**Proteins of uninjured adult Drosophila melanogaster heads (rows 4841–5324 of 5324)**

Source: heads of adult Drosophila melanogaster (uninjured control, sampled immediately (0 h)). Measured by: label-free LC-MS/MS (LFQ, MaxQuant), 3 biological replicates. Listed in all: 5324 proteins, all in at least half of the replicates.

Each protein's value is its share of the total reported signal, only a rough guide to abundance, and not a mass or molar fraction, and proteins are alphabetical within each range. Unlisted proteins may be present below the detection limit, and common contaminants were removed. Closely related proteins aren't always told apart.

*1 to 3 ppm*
• 825-Oak 825-Oak
• abitram Protein Abitram
• Adk3 Adenosine kinase
• Alg12 Dol-P-Man:Man(7)GlcNAc(2)-PP-Dol alpha-1,6-mannosyltransferase
• Alg13 Uncharacterized protein
• Alg14 UDP-N-acetylglucosamine transferase subunit ALG14
• alphaTry Trypsin alpha
• anon-WO0140519.208 LD45181p
• anon-WO0140519.78 GH07855p
• anon-WO0140519.87 GEO10302p1
• aos Protein giant-lens
• Argk2 arginine kinase
• Art3 Arginine methyltransferase 3, isoform B
• Atg1 Autophagy-related 1, isoform A
• Atg16 Autophagy-related 16, isoform C
• Atg4b Cysteine protease
• ATPsynbetaL ATP synthase subunit beta
• AttB/AttA Attacin-B
• Atu Another transcription unit protein
• ball Nucleosomal histone kinase 1
• BcDNA:GH07269 GH15428p
• BcDNA:RE60135 CG6610, isoform A
• BcDNA:RH17440 Lysozyme
• BcDNA:RH33060 RH33060p
• bdwf Regulatory protein zeste
• beat-IIIc Beat-IIIc, isoform B
• beat-VI Beat VI
• BG:DS00941.11 GH07914p
• BG:DS03192.2 CG4168, isoform B
• BORCS6 BLOC-1 related complex subunit 6, isoform A
• bs30c03.y1 FI13205p
• bug Bunker gear
• C3G Guanine nucleotide-releasing factor 2
• cdc2rk Dcdrk kinase
• Cdk9 Cyclin-dependent kinase 9
• CenG1A Centaurin-gamma-1A
• CG10251 IP12904p
• CG10339 Carboxylesterase type B domain-containing protein
• CG10899 AT24826p
• CG12014-RA Iduronate 2-sulfatase
• CG12243 adenylate cyclase
• CG12258 LD33178p
• CG12608 Uncharacterized protein
• CG1271 CG1271, isoform A
• CG13667-RB NADPH-dependent diflavin oxidoreductase 1
• CG13954-RB Uncharacterized protein, isoform C
• CG14034 Male accessory gland protein
• CG14367-RA MIP16620p
• CG14481 GEO02631p1
• CG14669 IP06905p
• CG14935-RB MIP12805p
• CG15088 Transporter
• CG15197 LP13185p
• CG15203-RA Uncharacterized protein, isoform A
• CG15456-RA Migration and invasion enhancer 1
• CG15651 RE09574p
• CG15723 MIP32831p1
• CG1622 Pre-mRNA-splicing factor 38
• CG17754-RA FI14149p
• CG18546 LD35413p
• CG2691 RRP12-like protein
• CG2930-RB Oligopeptide transporter 1
• CG30493;CG30496;l(2)08492 RE73310p
• CG31522-RA Elongation of very long chain fatty acids protein
• CG31646 RE69201p
• CG32158-RE GM17804p
• CG3224 Zinc finger protein 593 homolog
• CG32708-RA Activator of basal transcription 1
• CG33080-RA Uncharacterized protein, isoform B
• CG3337-RA CG3337, isoform A
• CG34454-RA Kazal-like domain-containing protein
• CG3744-RC CG3744, isoform D
• CG3775-RA CG3775, isoform A
• CG3792 Mannose-P-dolichol utilization defect 1 protein homolog
• CG3829 CG3829, isoform A
• CG4238 HECT-type E3 ubiquitin transferase
• CG4364 Pescadillo homolog
• CG43867 Uncharacterized protein CG43867
• CG4452-RA CG4452, isoform A
• CG4622 Zinc finger CCHC domain-containing protein 8 homolog
• CG4695 Sidestep VI, isoform B
• CG4836-RD CG4836, isoform A
• CG4991 Amino acid transmembrane transporter
• CG5446 HSBP1-like protein
• CG5839 Aminopeptidase
• CG5902 Uncharacterized protein CG5902
• CG6231-RD CG6231, isoform A
• CG6236-RA CG6236, isoform A
• CG6650 RE65359p
• CG6911 Uncharacterized protein, isoform D
• CG6982-RC Uncharacterized protein, isoform D
• CG7049 LD26422p
• CG7096 GH08336p
• CG7115-RB CG7115, isoform C
• CG7137 Ribosomal RNA-processing protein 8
• CG7218 Protein TAPT1 homolog
• CG8005 Probable deoxyhypusine synthase
• CG8135 LMBR1 domain-containing protein 2 homolog
• CG9314 CG9314 protein
• CG9380-RC CG9380, isoform G
• CG9518-RA CG9518, isoform A
• CG9631 CG9631 protein
• CG9812-RC CG9812, isoform D
• ClC-b Chloride channel protein
• Cngl Cyclic nucleotide-gated ion channel-like, isoform D
• Cpes Ceramide phosphoethanolamine synthase
• Cpr92A Cuticular protein 92A
• CROT Carnitine O-octanoyltransferase, isoform A
• Crtc CREB-regulated transcription coactivator, isoform B
• CT34875 RE17165p
• CT39356 MIP03207p
• Cyp4e1 Probable cytochrome P450 4e1
• dao Down and out, isoform C
• dCat-4 FI04531p
• DEF8 Differentially expressed in FDCP 8 homolog
• Diap1 Death-associated inhibitor of apoptosis 1
• DIP-gamma Dpr-interacting protein gamma
• Dmel\CG10005 RE59626p
• Dmel\CG10343 GM16226p
• Dmel\CG10433 RE36793p
• Dmel\CG10809 Ankyrin repeat domain-containing protein 54
• Dmel\CG10911 RE12410p
• Dmel\CG11095 LP09908p
• Dmel\CG11127 GH12965p
• Dmel\CG11882 FI15955p1
• Dmel\CG11893 IP11926p
• Dmel\CG1208 CG1208, isoform B
• Dmel\CG12241 Small G protein signaling modulator 3
• Dmel\CG1265 Solute carrier family 66 member 3
• Dmel\CG12935 LD08826p
• Dmel\CG12947 Uncharacterized protein
• Dmel\CG12948 FI02086p
• Dmel\CG13046 MIP24521p
• Dmel\CG13603 GH22341p
• Dmel\CG13794 IP11961p
• Dmel\CG14352 Regulatory protein zeste
• Dmel\CG14607 FI18455p1
• Dmel\CG14671 Vacuolar ATPase assembly protein VMA22
• Dmel\CG14883 FI21838p1
• Dmel\CG15522 RH37294p
• Dmel\CG15650 FI22632p1
• Dmel\CG15784 IP13321p
• Dmel\CG16786 RE48511p
• Dmel\CG17327 peptidyl-tRNA hydrolase
• Dmel\CG1750 Methionyl-tRNA formyltransferase, mitochondrial
• Dmel\CG17776 GEO10196p1
• Dmel\CG18549 UNC93-like protein MFSD11
• Dmel\CG18673 Carbonic anhydrase
• Dmel\CG2247 CG2247, isoform D
• Dmel\CG3008 Serine/threonine-protein kinase RIO3
• Dmel\CG32147 RE07960p
• Dmel\CG33120 GH11223p
• Dmel\CG34199 HDC07468
• Dmel\CG3797 CG3797, isoform A
• Dmel\CG4462 IP21853p
• Dmel\CG4753 CG4753, isoform A
• Dmel\CG5726 RE28271p
• Dmel\CG5823 CG5823, isoform A
• Dmel\CG5850 CG5850, isoform E
• Dmel\CG6432 CG6432, isoform A
• Dmel\CG7016 RE22192p
• Dmel\CG7133 DnaJ homolog subfamily B member 9
• Dmel\CG7298 Chitin-binding type-2 domain-containing protein
• Dmel\CG7408 CG7408, isoform B
• Dmel\CG7519 CG7519, isoform A
• Dmel\CG7702 CG7702, isoform A
• Dmel\CG8237 LD27256p
• Dmel\CG8419 FI06716p
• Dmel\CG8837 CG8837, isoform A
• Dmel\CG8925 CG8925, isoform B
• Dmel\CG9643 Protein-lysine N-methyltransferase CG9643
• Dnz1 Palmitoyltransferase
• Dop2R Dopamine D2-like receptor
• dpr12-RB RE01780p
• Drip Aquaporin
• dSLC5A1 CG7720, isoform A
• ea Serine protease ea
• ear AT01735p
• ecd Protein ecdysoneless
• Edem2 alpha-1,2-Mannosidase
• EG:171E4.4 GEO08311p1
• EG:34F3.10 EG:34F3.10 protein
• EG:65F1.1 CG4293, isoform E
• EG:67A9.2 EG:67A9.2 protein
• EG:BACR19J1.3 EG:BACR19J1.3 protein
• Ela Elastin-like, isoform B
• EMC5 Membrane magnesium transporter
• emei Emei
• FIG4 FIG4 phosphoinositide 5-phosphatase
• firl Short-chain dehydrogenase/reductase 3
• foi Zinc transporter foi
• Fsn F-box/SPRY domain-containing protein 1
• G6p FI19814p1
• gas carboxylesterase
• gb GH08870p
• GILT3 GILT-like protein 3
• Graf Rho GTPase-activating protein Graf
• Grip84 Gamma-tubulin complex component 2 homolog
• GstD11 Glutathione S transferase D11, isoform A
• GstD8 Glutathione S transferase D8
• GstE8 GM08326p
• GXIVsPLA2 GXIVsPLA2, isoform A
• GYC Guanylate cyclase
• HDC03533 HDC03533
• hng3 Hinge3, isoform A
• Hsp70Bbb/Hsp70Bb/Hsp70Bc/… Major heat shock 70 kDa protein Bbb
• htl Fibroblast growth factor receptor homolog 1
• icln Methylosome subunit pICln
• Ilp2 Insulin-like peptide 2
• imd Protein immune deficiency
• ING1 Inhibitor of growth protein
• IP3K2 Kinase
• Ire1 Inositol-requiring enzyme-1
• JIL-1 Chromosomal serine/threonine-protein kinase JIL-1
• Jon65Aiii GH01508p
• Jra Transcription factor Jra
• kay Transcription factor kayak, isoforms A/B/F
• Kaz1-ORFB KAZ1-type serine protease inhibitor-like protein type delta
• KdelR ER lumen protein-retaining receptor
• Krn Keren
• kuz ADAM10 endopeptidase
• l(1)10Bb Protein BUD31 homolog
• l(2)05714 LD03394p
• Lamtor2 Ragulator complex protein LAMTOR2 homolog
• laza HL01743p
• Lcp6 Putative cuticle protein LCP6
• lectin-46Ca Lectin-46Ca
• lig3 DNA ligase
• Lkb1 Serine/threonine-protein kinase STK11
• LSm3 U6 snRNA-associated Sm-like protein LSm3
• lsn Vacuolar-sorting protein SNF8
• Lst Limostatin, isoform C
• Mal-A1 Maltase A1
• MAN1 Inner nuclear membrane protein Man1
• MBD-like LD22928p
• MED19 Mediator of RNA polymerase II transcription subunit 19
• MED24 Mediator of RNA polymerase II transcription subunit 24
• MED4 Mediator of RNA polymerase II transcription subunit 4
• Mef2 Myocyte-specific enhancer factor 2
• Mesh1 Guanosine-3',5'-bis(diphosphate) 3'-pyrophosphohydrolase MESH1
• Mfap1 Microfibrillar-associated protein 1
• mil AT14585p
• miple1 Miple
• mRF1 LD18447p
• mri Mrityu, isoform E
• mRpL14 EG:BACH48C10.6 protein
• mRpL40 Mitochondrial ribosomal protein L40
• mRpS18C GEO10172p1
• mRpS24 Small ribosomal subunit protein uS3m
• msl-1 Male-specific lethal 1
• MsR1 G-protein coupled receptor
• mt:ND4 NADH-ubiquinone oxidoreductase chain 4
• mtTFB2 Dimethyladenosine transferase 2, mitochondrial
• nAChRalpha6 Nicotinic acetylcholine receptor Dalpha6 subunit variant type I
• nAChRbeta3 Nicotinic acetylcholine receptor beta 3 (Dbeta3) subunit
• natalisin CG14842
• Nlg3 AT29264p
• Nlg4 Neuroligin 4, isoform B
• Nmd3 60S ribosomal export protein NMD3
• nmdyn-D6 Nucleoside diphosphate kinase
• Noa36 Zinc finger protein 330 homolog
• Non1 Nucleolar GTP-binding protein 1
• Ns2 Nucleolar GTP-binding protein 2
• nudE Nuclear distribution protein nudE homolog
• Obp56h General odorant-binding protein 56h
• Obp83a General odorant-binding protein 83a
• Obp83b Pheromone-binding protein-related protein 6
• Osi2 LP14110p
• otk2 Off-track2
• Pal1 Peptidyl-alpha-hydroxyglycine alpha-amidating lyase 1
• PCNA Proliferating cell nuclear antigen
• Pdf Protein PDF
• Pdk1 3-phosphoinositide-dependent protein kinase 1
• pelo Protein pelota
• pes Protein peste
• PGRP-SA Peptidoglycan-recognition protein SA
• Ppil4 Peptidyl-prolyl cis-trans isomerase
• PQBP1 LD40504p
• Ptp36E Tyrosine-protein phosphatase
• Ptp4E Receptor protein tyrosine phosphatase
• Pvf1 PDGF-and VEGF-related factor 1, isoform C
• pyd-RH MIP30509p1
• RabX6 RE70650p
• Reep1 REEP1 homolog, isoform P
• RfC3 Replication factor C subunit 3
• Rfc37 Replication factor C subunit 2
• RfC4 Replication factor C subunit 2
• rho-7 Presenilins-associated rhomboid-like protein, mitochondrial
• RhoGAP18B Rho GTPase activating protein at 18B, isoform C
• Roc2 RING-box protein 2
• Ror Tyrosine-protein kinase transmembrane receptor Ror
• RpL7-like IP16805p
• RpS5b Small ribosomal subunit protein uS7B
• Sce E3 ubiquitin-protein ligase RING1
• Sf3b6 Splicing factor 3B subunit 6
• Sgs3 Salivary glue protein Sgs-3
• Shawl Shaw-like, isoform D
• side-III Sidestep III
• SKI3 LP07472p
• SLC5A11 GH19970p
• slif LD37241p
• SLIRP2 GEO11133p1
• smal Smoke alarm, isoform D
• SmE Probable small nuclear ribonucleoprotein E
• SmydA-8 SET domain-containing protein SmydA-8, isoform A
• Snapin SNAPIN protein homolog
• sNPF-R GH23382p
• spas Spastin
• Spec2 CDC42 small effector protein homolog
• sPLA2 Phospholipase A2
• Spn28F Serpin 28F
• Ssu72 RNA polymerase II subunit A C-terminal domain phosphatase SSU72
• St1 GH11818p
• Tango10 HL07962p
• Tbc1d22 LD44506p
• Tcs4 Probable tRNA N6-adenosine threonylcarbamoyltransferase, mitochondrial
• Teh3 RT03134p
• Tes Testin ortholog
• TfIIFalpha General transcription factor IIF subunit 1
• Thg Probable tRNA(His) guanylyltransferase
• Tim13
• Tmtc4 Protein O-mannosyl-transferase Tmtc4
• Trpm Transient receptor potential cation channel trpm
• tsl Torso-like protein
• Tsp47F Tetraspanin
• Ttc19 Tetratricopeptide repeat protein 19 homolog, mitochondrial
• TwdlV RT04435p
• UBL3 LD03728p
• Upf2 RE04053p
• vers LD20590p
• Vostok LD26477p
• Vps25 Vacuolar protein-sorting-associated protein 25
• Vps51 Vacuolar protein sorting-associated protein 51 homolog
• Vps52 Vacuolar protein sorting-associated protein 52 homolog
• wls Protein wntless
• wrd LD29902p
• Ype Protein yippee
• z Regulatory protein zeste
• Zip102B Zinc/iron regulated transporter-related protein 102B, isoform E

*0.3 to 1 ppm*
• 38B.13 FI02810p
• Ance-5 Angiotensin-converting enzyme
• anon-35Fc BOS complex subunit TMEM147
• anon-WO0140519.12 Aminopeptidase
• Ant2 ADP/ATP translocase
• arg Arginase
• Atg14 Autophagy-related 14
• BcDNA.LD22679 BcDNA.LD22679
• BEST:LD30049 CG5704, isoform A
• betaTry Trypsin beta
• BG:DS09218.3 GEO06505p1
• bmm Brummer, isoform A
• Ccp84Aa Ccp84Aa
• Cdk8 Cyclin-dependent kinase 8
• CG13730 Uncharacterized protein
• CG14061-RA IP10677p1
• CG1504-RA RT10004p
• CG15512 Uncharacterized protein, isoform A
• CG15611 GM09915p
• CG16771 alkaline phosphatase
• CG16799-RA Lysozyme
• CG17575 AT08432p
• CG2765-RC CG2765, isoform C
• CG30381-RB Phosphatidylinositol-glycan biosynthesis class X protein
• CG3149 Man(5)GlcNAc(2)-PP-dolichol translocation protein RFT1
• CG32196 gamma-glutamylcyclotransferase
• CG41378-RA Uncharacterized protein, isoform C
• CG4250 CG4250, isoform A
• CG4822 SD07027p
• CG6255 Succinate--CoA ligase
• CG6293-RA CG6293, isoform A
• CG8303 Putative fatty acyl-CoA reductase CG8303
• CG8414 Polynucleotide 5'-hydroxyl-kinase NOL9
• CG9795 RE60140p
• CheA7a Chemosensory protein A 7a
• Cht11 Chitinase 11
• Clp Cleavage and polyadenylation specificity factor subunit 4
• cnc Segmentation protein cap'n'collar
• Coq10 Coenzyme Q-binding protein COQ10, mitochondrial
• CT33083 IP11925p
• CycK Cyclin K, isoform A
• Cyp6a9 Cytochrome P450 6a9
• d4 D4, isoform C
• Dmel\CG10916 LD46221p
• Dmel\CG12253 LD32974p
• Dmel\CG12883 IP04131p
• Dmel\CG13031 Uncharacterized protein
• Dmel\CG13398 FI23523p1
• Dmel\CG13671 GH24192p
• Dmel\CG14186 GH12423p
• Dmel\CG17260 LD44813p
• Dmel\CG17272 Myosin-2 essential light chain
• Dmel\CG1806 CG1806, isoform A
• Dmel\CG31205 FI17609p1
• Dmel\CG32069 Immediate early response 3-interacting protein 1
• Dmel\CG34180 GEO02589p1
• Dmel\CG3625 CG3625, isoform B
• Dmel\CG3894 Neuralized-like protein 2
• Dmel\CG3955 GH01933p
• Dmel\CG4407 CG4407, isoform B
• Dmel\CG5282 Dipeptidase
• Dmel\CG5379 CG5379, isoform A
• Dmel\CG6700 CG6700, isoform A
• Dmel\CG6903 CG6903, isoform A
• Dmel\CG9411 LD45449p
• Dop1R1 Dopamine receptor 1
• Dsk Drosulfakinins
• eap L-aminoadipate-semialdehyde dehydrogenase-phosphopantetheinyl transferase
• Edem1 alpha-1,2-Mannosidase
• EMRE Essential MCU regulator, mitochondrial
• Fie Fire exit, isoform A
• Fili-RC RT10426p
• form3 Ah1644 protein
• Fum2 fumarate hydratase
• Gpkow RE03814p
• hep Dual specificity mitogen-activated protein kinase kinase hemipterous
• Herp Homocysteine-induced endoplasmic reticulum protein, isoform A
• Hug Protein hugin
• INPP4A Uncharacterized protein, isoform C
• IntS12 Integrator complex subunit 12
• IntS15 Integrator complex subunit 15
• IntS8 Integrator complex subunit 8
• IntS9 Integrator complex subunit 9
• jog-RB MIP12856p
• lbk-RA RT02475p
• lectin-30A Lectin30A
• LSm-4 COMM domain-containing protein 5
• mamo Maternal gene required for meiosis, isoform H
• MED16 Mediator of RNA polymerase II transcription subunit 16
• Membrin Probable Golgi SNAP receptor complex member 2
• Mkp-RB tRNA pseudouridine synthase
• MrgBP MRG/MORF4L binding protein
• mRpL51 Large ribosomal subunit protein mL51
• msl-3 Protein male-specific lethal-3
• mthl1 Probable G-protein coupled receptor Mth-like 1
• Muted Biogenesis of lysosome-related organelles complex 1 subunit 5
• Naa35 N-alpha-acetyltransferase 35, NatC auxiliary subunit homolog
• Nbr Exonuclease mut-7 homolog
• Not10 CCR4-NOT transcription complex subunit 10
• Oatp33Ea Solute carrier organic anion transporter family member
• Oatp74D Solute carrier organic anion transporter family member 74D
• Obp28a General odorant-binding protein 28a
• Obp51a IP02295p
• Osi6 LD17368p
• Ostm1 GH26007p
• oxt Xylosyltransferase oxt
• Pask GH26463p
• Pdss2 Decaprenyl diphosphate synthase subunit 2, isoform A
• PhLP1 Phosducin-like protein 1
• PIG-Z GPI mannosyltransferase 4
• Polr1C DNA-directed RNA polymerases I and III subunit RPAC1
• Polr3F DNA-directed RNA polymerase III subunit RPC6
• Ppcdc Phosphopantothenoylcysteine decarboxylase
• Reg-5 Rhythmically expressed gene 5 protein
• Sdhaf3 Succinate dehydrogenase assembly factor 3, mitochondrial
• Sgf29 SAGA-associated factor 29kDa
• Sk2 sphingosine kinase
• Snp 3'-5' exonuclease Snipper
• Snup Snurportin-1
• Spn43Aa Serpin 43Aa
• Spn77Bb Serpin 77Bb
• spz5 Protein spaetzle 5
• sud1 Prolyl 3-hydroxylase sudestada1
• Syf2 Pre-mRNA-splicing factor Syf2
• Syt12 FI18604p1
• Taf10b Transcription initiation factor TFIID subunit 10b
• Taf11 Transcription initiation factor TFIID subunit 11
• Tango2 Transport and Golgi organization protein 2
• Tmem43 Transmembrane protein 43 homolog
• Tom6 GEO13367p1
• TotM Protein Turandot M
• Tpst Protein-tyrosine sulfotransferase
• Trc8 Protein TRC8 homolog
• Usp20-33 Ubiquitin carboxyl-terminal hydrolase
• Wrb AT11343p
• xit Probable dolichyl pyrophosphate Glc1Man9GlcNAc2 alpha-1,3-glucosyltransferase

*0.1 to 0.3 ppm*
• Acp GH10507p
• CG1773 RH07111p
• CG34051-RA Uncharacterized protein, isoform B
• CG8878 CG8878
• Dmel\CG31288 CHK kinase-like domain-containing protein
• Dmel\CG6628 Venom allergen-1
• exu Maternal protein exuperantia
• lectin-46Cb AT03573p
• SmydA-3 SET and MYND domain containing, arthropod-specific, member 3, isoform C